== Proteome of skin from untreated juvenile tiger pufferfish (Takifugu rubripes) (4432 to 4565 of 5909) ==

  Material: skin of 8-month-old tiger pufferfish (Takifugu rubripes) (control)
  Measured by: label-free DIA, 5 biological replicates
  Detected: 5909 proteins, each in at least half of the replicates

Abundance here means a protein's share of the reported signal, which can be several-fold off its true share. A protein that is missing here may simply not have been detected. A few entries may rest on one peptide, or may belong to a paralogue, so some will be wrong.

  LOC101071687 – Ubl carboxyl-terminal hydrolase 18-like [H2TS34] [6.5 ppm]
  A0A674NRF9 – Ig-like domain-containing protein [6.5 ppm]
  TKT – Transketolase [A0A674MGE7] [6.5 ppm]
  LOC101074215 – Guanine nucleotide-binding protein subunit gamma [H2SW69] [6.5 ppm]
  luzp1 – Leucine zipper protein 1 [A0A3B5KHX4] [6.5 ppm]
  LOC105419223 – Ribonuclease P protein subunit p30-like [A0A674NGZ4] [6.5 ppm]
  A0A674MMD8 – Rac family small GTPase 3b [6.5 ppm]
  oxr1 – Oxidation resistance protein 1 [A0A674MP75] [6.5 ppm]
  A0A3B5JXR6 – Zwilling A [6.5 ppm]
  pold1 – DNA polymerase [A0A674N4H3] [6.5 ppm]
  elp3 – Elongator complex protein 3 [H2S4G6] [6.5 ppm]
  dhrs7 – Dehydrogenase/reductase 7 [H2TN82] [6.5 ppm]
  A0A3B5K0Z5 – Ig-like domain-containing protein [6.5 ppm]
  H2V4M2 – Calponin-homology (CH) domain-containing protein [6.5 ppm]
  LOC101069738 – 1-phosphatidylinositol 4-kinase [A0A674MGA1] [6.4 ppm]
  LOC101076989 – Alpha-amylase [A0A674MSY1] [6.4 ppm]
  sugct – Succinyl-CoA:glutarate-CoA transferase [A0A674NKU2] [6.4 ppm]
  hddc3 – Guanosine-3',5'-bis(diphosphate) 3'-pyrophosphohydrolase MESH1 [A0A3B5KLG0] [6.4 ppm]
  ITGA7 – Integrin subunit alpha 7 [H2TAK4] [6.4 ppm]
  sdr16c5 – Short chain dehydrogenase/reductase family 16C member 5 [H2TMG5] [6.4 ppm]
  A0A674N084 – Cytochrome P450, family 20, subfamily A, polypeptide 1 [6.4 ppm]
  pdrg1 – P53 and DNA damage regulated 1 [A0A674MGW1] [6.4 ppm]
  parp4 – Poly [ADP-ribose] polymerase [A0A674MHQ7] [6.4 ppm]
  A0A674P702 – Ssu-2 homolog [6.4 ppm]
  LOC101071205 – Ubiquitin carboxyl-terminal hydrolase [A0A674PBB1] [6.4 ppm]
  LMOD2 – Leiomodin-2-like [A0A674MTQ8] [6.4 ppm]
  LOC101062652 – GATA-type domain-containing protein [H2TM02] [6.4 ppm]
  p40phox – Neutrophil cytosolic factor 4 [A0A674N2B4] [6.4 ppm]
  mlst8 – Target of rapamycin complex subunit lst8 [A0A674MH95] [6.4 ppm]
  LOC101062663 – RNA binding protein fox-1 homolog 2-like [A0A3B5K9S6] [6.4 ppm]
  CLN5 – Bis(monoacylglycero)phosphate synthase CLN5 [H2TPF1] [6.4 ppm]
  tacc1a – Transforming acidic coiled-coil-containing protein C-terminal domain-containing protein [A0A674NAV8] [6.4 ppm]
  A0A674MB21 – E3 ubiquitin-protein ligase [6.4 ppm]
  tgoln2 – Trans-golgi network protein 2 [A0A674NX73] [6.4 ppm]
  A0A674N1K6 – Microtubule-associated protein 1Sa [6.4 ppm]
  LOC101074350 – Ribosomal protein S6 kinase [A0A674NBH9] [6.4 ppm]
  LOC101065739 – Stromal cell-derived factor 1-like [A0A3B5JW76] [6.4 ppm]
  rab3gap2 – RAB3 GTPase activating non-catalytic protein subunit 2 [A0A674NR65] [6.4 ppm]
  A0A674N9N1 – Uncharacterized protein [6.4 ppm]
  atxn2 – Ataxin 2 [A0A3B5JZB5] [6.3 ppm]
  LOC101066426 – Tudor domain-containing protein 7B-like [H2SJP4] [6.3 ppm]
  mier1 – MIER1 transcriptional regulator [H2TXB7] [6.3 ppm]
  NDUFS1 – NADH-ubiquinone oxidoreductase 75 kDa subunit, mitochondrial [A0A674MQC7] [6.3 ppm]
  LOC101069559 – Abl interactor 1-like [A0A674N2E0] [6.3 ppm]
  A0A674NGE2 – Immunoglobulin heavy variable 6-1 [6.3 ppm]
  armc1 – Armadillo repeat-containing protein 1 [A0A674PF83] [6.3 ppm]
  A0A3B5KIQ8 – Chloride intracellular channel 3 [6.3 ppm]
  tbce – Tubulin-specific chaperone E [A0A674PG01] [6.3 ppm]
  LOC101078429 – Endoplasmic reticulum-Golgi intermediate compartment protein [A0A674MR83] [6.3 ppm]
  ccdc12 – Coiled-coil domain containing 12 [H2UG02] [6.3 ppm]
  exosc10 – Exosome component 10 [H2U3V7] [6.3 ppm]
  CUL2 – Cullin 2 [A0A674MXN1] [6.3 ppm]
  A0A3B5KLZ7 – RRM domain-containing protein [6.3 ppm]
  rxrbeta – Retinoid X receptor beta [H2UUN8] [6.3 ppm]
  gnl3 – Guanine nucleotide-binding protein-like 3 [H2SLS7] [6.3 ppm]
  LOC101074386 – Sequestosome-1 [A0A674MQV6] [6.3 ppm]
  pum1 – Pumilio homolog 1 [A0A3B5K3B6] [6.3 ppm]
  vps16 – Vacuolar protein sorting-associated protein 16 homolog [A0A674PCP9] [6.3 ppm]
  LOC101073672 – Transcription and mRNA export factor ENY2 [A0A3B5KLY3] [6.3 ppm]
  LOC101069818 – Pyridoxal kinase [A0A3B5K8E7] [6.3 ppm]
  ptpn13 – Protein tyrosine phosphatase non-receptor type 13 [A0A674ML42] [6.3 ppm]
  A0A674P3D1 – Hypoxanthine phosphoribosyltransferase [6.3 ppm]
  wdr75 – WD repeat domain 75 [A0A3B5JY96] [6.3 ppm]
  pelo – Protein pelota homolog [A0A674P927] [6.2 ppm]
  LOC101065025 – Putative RNA-binding protein Luc7-like 2 [H2RIY1] [6.2 ppm]
  A0A3B5K382 – AVL9 homolog (S. cerevisiase) [6.2 ppm]
  dcaf11 – DDB1- and CUL4-associated factor 11 [A0A3B5KLL0] [6.2 ppm]
  vps37a – VPS37A subunit of ESCRT-I [A0A3B5KGG3] [6.2 ppm]
  tcea1 – Transcription elongation factor A1 [H2TY90] [6.2 ppm]
  A0A674P3N7 – mRNA decay activator protein ZFP36 [6.2 ppm]
  LOC101075087 – Phosphatidylinositol 4-phosphate 5-kinase type-1 alpha-like [H2TF78] [6.2 ppm]
  H2SD20 – RING-type E3 ubiquitin transferase [6.2 ppm]
  cpe – Carboxypeptidase E [A0A674MYN8] [6.2 ppm]
  otud6b – ubiquitinyl hydrolase 1 [H2VAR3] [6.2 ppm]
  ccdc22 – Coiled-coil domain-containing protein 22 [H2RV50] [6.2 ppm]
  SLC6A2 – Transporter [A0A674N9T8] [6.2 ppm]
  mtmr6 – Myotubularin related protein 6 [A0A674MXB3] [6.2 ppm]
  A0A3B5KK73 – Ras association domain family member 2a [6.2 ppm]
  ITPR2 – Inositol 1,4,5-trisphosphate receptor [A0A674NUY0] [6.2 ppm]
  GALNT12 – Polypeptide N-acetylgalactosaminyltransferase [H2TWH4] [6.2 ppm]
  skiv2l – Ski2 like RNA helicase [A0A674MBZ4] [6.2 ppm]
  LOC101070984 – Serine incorporator 1-like [H2TS81] [6.2 ppm]
  cherp – Calcium homeostasis endoplasmic reticulum protein [H2T130] [6.2 ppm]
  H2SSK6 – Large ribosomal subunit protein bL21m [6.2 ppm]
  LOC101071984 – Arrestin domain-containing protein 3-like [A0A674NH48] [6.2 ppm]
  CPNE8 – Copine-8 [A0A674M9R5] [6.2 ppm]
  washc3 – WASH complex subunit 3 [A0A3B5K190] [6.2 ppm]
  meaf6 – Chromatin modification-related protein MEAF6 [H2TLL8] [6.2 ppm]
  cept1b – Choline/ethanolaminephosphotransferase 1 [H2T672] [6.2 ppm]
  gabarap – GABA type A receptor-associated protein [A0A3B5KAT1] [6.2 ppm]
  A0A674MCB7 – Argonaute RISC catalytic component 3b [6.2 ppm]
  ero1b – Endoplasmic reticulum oxidoreductase 1 beta [H2TT03] [6.2 ppm]
  tns2 – Tensin 2 [A0A674MT17] [6.1 ppm]
  A0A674M9N6 – F-box domain-containing protein [6.1 ppm]
  LOC101062177 – Uncharacterized LOC101062177 [A0A3B5KM30] [6.1 ppm]
  nle1 – Notchless protein homolog 1 [H2RTF9] [6.1 ppm]
  A0A674ML18 – RCR-type E3 ubiquitin transferase [6.1 ppm]
  SZRD1 – SUZ RNA-binding domain-containing [H2TQX6] [6.1 ppm]
  A0A8S0FC34 – S100 calcium-binding protein B [6.1 ppm]
  LOC101067831 – Cysteine-rich protein 2 [A0A3B5K1S4] [6.1 ppm]
  fgLH3 – procollagen-lysine 5-dioxygenase [A5A6S2] [6.1 ppm]
  LOC101062751 – Nucleolar and coiled-body phosphoprotein 1-like [A0A674PIM6] [6.1 ppm]
  nek7 – NEK6-subfamily protein kinase [A0A674MPZ2] [6.1 ppm]
  ARHGAP4 – SLIT-ROBO Rho GTPase-activating protein 3-like [A0A674NFH2] [6.1 ppm]
  mylk – Myosin light chain kinase [H2U7W5] [6.1 ppm]
  abhd4 – Abhydrolase domain containing 4 [H2RM72] [6.1 ppm]
  bri3bp – BRI3 binding protein [A0A674P2T6] [6.1 ppm]
  paf1 – RNA polymerase II-associated factor 1 homolog [A0A674NB55] [6.1 ppm]
  TOM1L2 – TOM1-like protein 2 [A0A3B5K4J2] [6.1 ppm]
  ARHGEF2 – Rho guanine nucleotide exchange factor 2-like [A0A674MCZ0] [6.1 ppm]
  oga – O-GlcNAcase [A0A674MH55] [6.1 ppm]
  PARD3 – Par-3 family cell polarity regulator [A0A674MIK8] [6.1 ppm]
  DCAF8 – DDB1 and CUL4 associated factor 8 [A0A3B5KAJ9] [6.1 ppm]
  LOC101064673 – mitogen-activated protein kinase kinase [A0A674MDY8] [6.1 ppm]
  LOC101063127 – Carnitine O-palmitoyltransferase 1, liver isoform-like [A0A674MUV0] [6.1 ppm]
  LOC101063386 – Bromodomain-containing protein 3 [A0A674N4E2] [6.1 ppm]
  LOC101062547 – Apoptosis-inducing factor 3-like [A0A674MYF2] [6.1 ppm]
  sptlc1 – Serine palmitoyltransferase 1 [H2U3T2] [6.1 ppm]
  H2TDX9 – Glyoxalase domain containing 5 [6 ppm]
  mapkapk5 – non-specific serine/threonine protein kinase [A0A3B5K0L1] [6 ppm]
  MYO9B – Unconventional myosin-IXb-like [A0A674MAX8] [6 ppm]
  PCYOX1L – Prenylcysteine oxidase 1 like [H2UCP5] [6 ppm]
  ints3 – Integrator complex subunit 3 [H2RP50] [6 ppm]
  A0A3B5KFX9 – PAT complex subunit CCDC47 [6 ppm]
  ca8 – Carbonic anhydrase 8 [H2SBC5] [6 ppm]
  LOC101069048 – Calcium homeostasis modulator protein 5-like [H2SVD0] [6 ppm]
  A0A3B5JUL6 – non-specific serine/threonine protein kinase [6 ppm]
  LOC101078060 – Alpha/beta hydrolase domain-containing protein 17B [A0A674PHC2] [6 ppm]
  A0A674MP46 – Cadherin domain-containing protein [6 ppm]
  ap1m2 – AP-1 complex subunit mu-2 [A0A3B5KB89] [6 ppm]
  HID1 – Protein HID1-like [H2SJN1] [6 ppm]
  A0A3B5KH31 – Armadillo repeat-containing domain-containing protein [6 ppm]
  LOC101079386 – FinTRIM family, member 56 [H2UQZ2] [6 ppm]
  fam136a – Protein FAM136A [H2TN21] [6 ppm]